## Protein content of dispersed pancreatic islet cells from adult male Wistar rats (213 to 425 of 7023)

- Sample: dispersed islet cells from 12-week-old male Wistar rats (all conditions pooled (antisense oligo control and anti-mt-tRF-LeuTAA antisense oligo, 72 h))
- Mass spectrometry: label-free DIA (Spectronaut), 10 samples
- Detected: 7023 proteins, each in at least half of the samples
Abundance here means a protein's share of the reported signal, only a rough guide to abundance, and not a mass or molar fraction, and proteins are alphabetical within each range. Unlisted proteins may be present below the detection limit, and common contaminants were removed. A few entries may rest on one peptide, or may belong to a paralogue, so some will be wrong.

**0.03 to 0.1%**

| gene name | protein id | protein name |
| --- | --- | --- |
| Aars1 | P50475 | Alanine--tRNA ligase, cytoplasmic |
| Aass | A2VCW9 | Alpha-aminoadipic semialdehyde synthase, mitochondrial |
| Actbl2 | D3ZRN3 | Actin, beta-like 2 |
| Actr3 | Q4V7C7 | Actin-related protein 3 |
| Ak1 | P39069 | Adenylate kinase isoenzyme 1 |
| Akr1a1 | P51635 | Aldo-keto reductase family 1 member A1 |
| Akr1b1 | P07943 | Aldo-keto reductase family 1 member B1 |
| Aldh6a1 | Q02253 | Methylmalonate-semialdehyde/malonate-semialdehyde dehydrogenase [acylating], mitochondrial |
| Anp32a | P49911 | Acidic leucine-rich nuclear phosphoprotein 32 family member A |
| Anp32b | Q9EST6 | Acidic leucine-rich nuclear phosphoprotein 32 family member B |
| Anxa10 | D3ZXN8 | Annexin A10 |
| Anxa4 | Q5U362 | Annexin |
| Ap1b1 | A0A0G2K2V2 | AP complex subunit beta |
| Aprt | P36972 | Adenine phosphoribosyltransferase |
| Arcn1 | Q66H80 | Coatomer subunit delta |
| Arfgef3 | D3ZF86 | ARFGEF family member 3 |
| Arg1 | P07824 | Arginase-1 |
| Arhgap1 | D4A6C5 | Rho GTPase-activating protein 1 |
| Arhgdia | Q5XI73 | Rho GDP-dissociation inhibitor 1 |
| Asah1 | Q6P7S1 | Acid ceramidase |
| Atp5mf | D3ZAF6 | ATP synthase F(0) complex subunit f, mitochondrial |
| Atp5pd | P31399 | ATP synthase peripheral stalk subunit d, mitochondrial |
| Atp6v0a1 | Q2I6B2 | V-type proton ATPase subunit a |
| Atp6v0d1 | Q5M7T6 | V-type proton ATPase subunit |
| Atp6v1c1 | Q5FVI6 | V-type proton ATPase subunit C 1 |
| B2m | P07151 | Beta-2-microglobulin |
| Camk2b | F1LUE2 | Calcium/calmodulin-dependent protein kinase |
| Cap1 | Q08163 | Adenylyl cyclase-associated protein 1 |
| Capza1 | B2GUZ5 | F-actin-capping protein subunit alpha-1 |
| Capzb | Q5XI32 | F-actin-capping protein subunit beta |
| Cct2 | Q5XIM9 | T-complex protein 1 subunit beta |
| Cct5 | Q68FQ0 | T-complex protein 1 subunit epsilon |
| Cct6a | Q3MHS9 | Chaperonin containing Tcp1, subunit 6A (Zeta 1) |
| Cct7 | D4AC23 | T-complex protein 1 subunit eta |
| Cct8 | D4ACB8 | CCT-theta |
| Cdc42 | Q8CFN2 | Cell division control protein 42 homolog |
| Clic1 | Q6MG61 | Chloride intracellular channel protein 1 |
| Cmpk1 | Q4KM73 | UMP-CMP kinase |
| Cnpy2 | A0JN30 | Canopy 2 homolog (Zebrafish) |
| Col6a1 | D3ZUL3 | Collagen type VI alpha 1 chain |
| Col6a2 | F1LNH3 | Collagen type VI alpha 2 chain |
| Comt | P22734 | Catechol O-methyltransferase |
| Copb1 | P23514 | Coatomer subunit beta |
| Cotl1 | B0BNA5 | Coactosin-like protein |
| Cox4i1 | P10888 | Cytochrome c oxidase subunit 4 isoform 1, mitochondrial |
| Cox6b1 | D3ZD09 | Cytochrome c oxidase subunit |
| Cpt2 | P18886 | Carnitine O-palmitoyltransferase 2, mitochondrial |
| Ctnna1 | Q5U302 | Catenin (Cadherin associated protein), alpha 1 |
| Ctnnd1 | D3ZZZ9 | Catenin (Cadherin associated protein), delta 1 (Predicted), isoform CRA_a |
| Cycs | P62898 | Cytochrome c, somatic |
| Ddx1 | Q641Y8 | ATP-dependent RNA helicase DDX1 |
| Ddx17 | E9PT29 | RNA helicase |
| Ddx3x | A0A0G2K719 | RNA helicase |
| Ddx5 | Q6AYI1 | DEAD box protein 5 |
| Des | Q6P725 | Desmin |
| Dhx9 | D4A9D6 | RNA helicase |
| Dld | Q6P6R2 | Dihydrolipoyl dehydrogenase, mitochondrial |
| Dnajc3 | Q9R0T3 | DnaJ homolog subfamily C member 3 |
| Dnm1l | O35303 | Dynamin-1-like protein |
| Dnm2 | P39052 | Dynamin-2 |
| Dpp7 | Q9EPB1 | Dipeptidyl peptidase 2 |
| Dst | D3ZC56 | Dystonin |
| Dstn | Q7M0E3 | Destrin |
| Eef1b2 | A6IPG1 | Elongation factor 1-beta |
| Eftud2 | F1LM66 | 116 kDa U5 small nuclear ribonucleoprotein component |
| Eif3c | B5DFC8 | Eukaryotic translation initiation factor 3 subunit C |
| Eif4a2 | Q5RKI1 | Eukaryotic initiation factor 4A-II |
| Eif5a | Q3T1J1 | Eukaryotic translation initiation factor 5A-1 |
| Eng | M0RA19 | Endoglin |
| Etfa | P13803 | Electron transfer flavoprotein subunit alpha, mitochondrial |
| Etfb | Q68FU3 | Electron transfer flavoprotein subunit beta |
| Fabp5 | P55053 | Fatty acid-binding protein 5 |
| Fasn | P12785 | Fatty acid synthase |
| Fh | P14408 | Fumarate hydratase, mitochondrial |
| Fkbp2 | D3ZZR9 | Peptidylprolyl isomerase |
| Fn1 | P04937 | Fibronectin |
| Ftl1/Ripor2 | P02793 | Ferritin light chain 1 |
| G6pdx | P05370 | Glucose-6-phosphate 1-dehydrogenase |
| Gcn1 | F1LRI5 | GCN1 activator of EIF2AK4 |
| Gla | D3ZJF9 | Alpha-galactosidase |
| Glg1 | G3V8G5 | Golgi apparatus protein 1 |
| Glo1 | Q6P7Q4 | Lactoylglutathione lyase |
| Gnai2 | P04897 | Guanine nucleotide-binding protein G(i) subunit alpha-2 |
| Golgb1 | G3V6A8 | Golgi autoantigen, golgin subfamily b, macrogolgin 1, isoform CRA_c |
| Gpd2 | P35571 | Glycerol-3-phosphate dehydrogenase, mitochondrial |
| Grn | G3V8V1 | Granulin, isoform CRA_c |
| Gsto1 | Q9Z339 | Glutathione S-transferase omega-1 |
| Gstz1 | P57113 | Maleylacetoacetate isomerase |
| Hars | Q4QQV4 | Histidine--tRNA ligase, cytoplasmic |
| Hdlbp | Q3KRF2 | High density lipoprotein binding protein (Vigilin) |
| Hexa | Q641X3 | Beta-hexosaminidase subunit alpha |
| Hint1 | P62959 | Adenosine 5'-monophosphoramidase HINT1 |
| Hmgb1 | P63159 | High mobility group protein B1 |
| Hnrnpa1 | P04256 | Heterogeneous nuclear ribonucleoprotein A1 |
| Hnrnpd | Q9JJ54 | Heterogeneous nuclear ribonucleoprotein D0 |
| Hnrnpdl | A0A0G2KAZ7 | Heterogeneous nuclear ribonucleoprotein D-like |
| Iah1 | Q711G3 | Isoamyl acetate-hydrolyzing esterase 1 homolog |
| Iars | F1LS86 | Isoleucyl-tRNA synthetase |
| Idh3a | Q99NA5 | Isocitrate dehydrogenase [NAD] subunit alpha, mitochondrial |
| Ipo5 | D4A781 | Importin 5 |
| Khsrp | Q99PF5 | Far upstream element-binding protein 2 |
| Kpnb1 | F2Z3Q8 | Importin subunit beta-1 |
| Lamp1 | P14562 | Lysosome-associated membrane glycoprotein 1 |
| Lap3 | Q68FS4 | Cytosol aminopeptidase |
| Lars | Q5PPJ6 | Leucyl-tRNA synthetase |
| Lgals3bp | O70513 | Galectin-3-binding protein |
| LOC100362738 | M0RD14 | Pyruvate kinase |
| LOC100911576 | A0A0G2K7B3 | Heterogeneous nuclear ribonucleoproteins C1/C2-like |
| Lonp1 | Q924S5 | Lon protease homolog, mitochondrial |
| Lrpprc | F1LM33 | Leucine-rich PPR motif-containing protein, mitochondrial |
| Lrrc59 | Q5RJR8 | Leucine-rich repeat-containing protein 59 |
| Macroh2a1 | Q02874 | Core histone macro-H2A.1 |
| Manf | P0C5H9 | Mesencephalic astrocyte-derived neurotrophic factor |
| Maoa | P21396 | Amine oxidase [flavin-containing] A |
| Map1b | P15205 | Microtubule-associated protein 1B |
| Mars | D3Z941 | Methionine--tRNA ligase, cytoplasmic |
| Matr3 | A0A0G2JSR7 | Matrin-3 |
| Mbnl1 | A0A0G2JX72 | Muscleblind-like-splicing regulator 1 |
| Me1 | A0A0G2K1S6 | Malic enzyme |
| Nampt | Q80Z29 | Nicotinamide phosphoribosyltransferase |
| Nans | B1WC26 | N-acetylneuraminate synthase |
| Ndufs1 | Q66HF1 | NADH-ubiquinone oxidoreductase 75 kDa subunit, mitochondrial |
| Nnt | Q5BJZ3 | Proton-translocating NAD(P)(+) transhydrogenase |
| Npepps | F1M9V7 | Aminopeptidase |
| Nsf | Q9QUL6 | Vesicle-fusing ATPase |
| Pafah1b2 | O35264 | Platelet-activating factor acetylhydrolase IB subunit alpha2 |
| Park7 | O88767 | Parkinson disease protein 7 homolog |
| Pbld | Q68G31 | Phenazine biosynthesis-like domain-containing protein |
| Pcbp2 | Q6AYU5 | Poly(rC)-binding protein 2 |
| Pdcd6ip | A0A140TAA4 | Programmed cell death 6-interacting protein |
| Pdha1l1 | D4A5G8 | Pyruvate dehydrogenase E1 component subunit alpha |
| Pdxdc1 | B5DFK8 | Pdxdc1 protein |
| Pfas | A0A0G2JTN4 | Formylglycinamide ribonucleotide amidotransferase |
| Pgd | P85968 | 6-phosphogluconate dehydrogenase, decarboxylating |
| Phb2 | Q5XIH7 | Prohibitin-2 |
| Por | P00388 | NADPH--cytochrome P450 reductase |
| Ppp2r1a | Q5XI34 | Protein phosphatase 2 (Formerly 2A), regulatory subunit A (PR 65), alpha isoform, isoform CRA_a |
| Psma5 | Q6P9V6 | Proteasome subunit alpha type |
| Psma7 | A0A0G2K0W9 | Proteasome subunit alpha type |
| Psmc1 | P62193 | 26S proteasome regulatory subunit 4 |
| Psmc3 | Q63569 | 26S proteasome regulatory subunit 6A |
| Psmc6 | G3V6W6 | Proteasome 26S subunit, ATPase 6 |
| Psmd11 | F1LMZ8 | 26S proteasome non-ATPase regulatory subunit 11 |
| Psmd2 | Q4FZT9 | 26S proteasome non-ATPase regulatory subunit 2 |
| Ptbp1 | D3ZB30 | Polypyrimidine tract-binding protein 1 |
| Ptges3 | P83868 | Prostaglandin E synthase 3 |
| Ptprn2 | Q63475 | Receptor-type tyrosine-protein phosphatase N2 |
| Q5U2Q3 | Q5U2Q3 | Ester hydrolase C11orf54 homolog |
| Ran | P62828 | GTP-binding nuclear protein Ran |
| Rbp1 | P02696 | Retinol-binding protein 1 |
| Rhoa | P61589 | Transforming protein RhoA |
| Rnh1 | E2RUH2 | Ribonuclease inhibitor |
| Rpl10a | P62907 | Large ribosomal subunit protein uL1 |
| Rpl12 | P23358 | Large ribosomal subunit protein uL11 |
| Rpl13 | P41123 | Large ribosomal subunit protein eL13 |
| Rpl15 | P61314 | Large ribosomal subunit protein eL15 |
| Rpl17 | P24049 | Large ribosomal subunit protein uL22 |
| Rpl18 | P12001 | Large ribosomal subunit protein eL18 |
| Rpl23a | P62752 | Large ribosomal subunit protein uL23 |
| Rpl26 | G3V6I9 | 60S ribosomal protein L26 |
| Rpl3 | P21531 | Large ribosomal subunit protein uL3 |
| Rpl7a | P62425 | Large ribosomal subunit protein eL8 |
| Rpl8 | P62919 | Large ribosomal subunit protein uL2 |
| Rps14 | P13471 | Small ribosomal subunit protein uS11 |
| Rps16 | P62250 | Small ribosomal subunit protein uS9 |
| Rps2 | P27952 | Small ribosomal subunit protein uS5 |
| Rps6 | P62755 | Small ribosomal subunit protein eS6 |
| Rps8 | P62243 | Small ribosomal subunit protein eS8 |
| RT1-A1 | Q6MGB9 | RT1 class Ia, locus A1 |
| Sacm1l | Q9ES21 | Phosphatidylinositol-3-phosphatase SAC1 |
| Sars1 | Q6P799 | Serine--tRNA ligase, cytoplasmic |
| Sdha | Q920L2 | Succinate dehydrogenase [ubiquinone] flavoprotein subunit, mitochondrial |
| Sdhb | P21913 | Succinate dehydrogenase [ubiquinone] iron-sulfur subunit, mitochondrial |
| Sec23b | D3ZCT7 | Protein transport protein SEC23 |
| Sec24d | G3V9S9 | SEC24 homolog D, COPII coat complex component |
| Slc25a12 | F1LX07 | Electrogenic aspartate/glutamate antiporter SLC25A12, mitochondrial |
| Slc2a2 | Q68FZ1 | Glucose transporter type 2, liver |
| Slc3a2 | A0A0H2UHQ0 | 4F2 cell-surface antigen heavy chain |
| Sqor | B0BMT9 | Sqrdl protein |
| Srsf3 | Q0ZFS8 | RCG61099, isoform CRA_b |
| Ssr1 | Q4V7D1 | Signal sequence receptor subunit alpha |
| Stxbp1 | P61765 | Syntaxin-binding protein 1 |
| Sucla2 | F1LM47 | Succinate--CoA ligase |
| Suclg1 | P13086 | Succinate--CoA ligase [ADP/GDP-forming] subunit alpha, mitochondrial |
| Syncrip | M0R735 | Heterogeneous nuclear ribonucleoprotein Q |
| Sytl4 | Q8VHQ7 | Synaptotagmin-like protein 4 |
| Tardbp | I6L9G6 | TAR DNA-binding protein 43 |
| Tars | A0A0G2K9V6 | Threonyl-tRNA synthetase |
| Tcp1 | P28480 | T-complex protein 1 subunit alpha |
| Tmed4 | G3V6N2 | Transmembrane emp24 protein transport domain containing 4 (Predicted), isoform CRA_b |
| Tpm1 | Q63607 | Alpha-tropomyosin 3 |
| Tpm3 | Q63610 | Tropomyosin alpha-3 chain |
| Tpm4 | P09495 | Tropomyosin alpha-4 chain |
| Trim28 | O08629 | Transcription intermediary factor 1-beta |
| Tuba4a | Q5XIF6 | Tubulin alpha-4A chain |
| Tubb2b | Q3KRE8 | Tubulin beta-2B chain |
| Tubb6 | Q4QQV0 | Tubulin beta chain |
| Tufm | P85834 | Elongation factor Tu, mitochondrial |
| Txn | P11232 | Thioredoxin |
| Txndc5 | D3ZZC1 | Thioredoxin domain-containing protein 5 |
| Txnl1 | Q920J4 | Thioredoxin-like protein 1 |
| Ube2n | Q9EQX9 | Ubiquitin-conjugating enzyme E2 N |
| Ubr4 | A0A0G2JU89 | E3 ubiquitin-protein ligase UBR4 |
| Uqcrc1 | Q68FY0 | Cytochrome b-c1 complex subunit 1, mitochondrial |
| Usp24 | F1LSM0 | Ubiquitin-specific peptidase 24 |
| Usp5 | D3ZVQ0 | Ubiquitin carboxyl-terminal hydrolase |
| Vapa | Q9Z270 | Vesicle-associated membrane protein-associated protein A |
| Vars1 | Q04462 | Valine--tRNA ligase |
| Vcl | P85972 | Vinculin |
| Vdac2 | P81155 | Non-selective voltage-gated ion channel VDAC2 |
| Vil1 | B5DFA0 | Villin-1 |
| Wars1 | Q6P7B0 | Tryptophan--tRNA ligase, cytoplasmic |
| Ywhae | P62260 | 14-3-3 protein epsilon |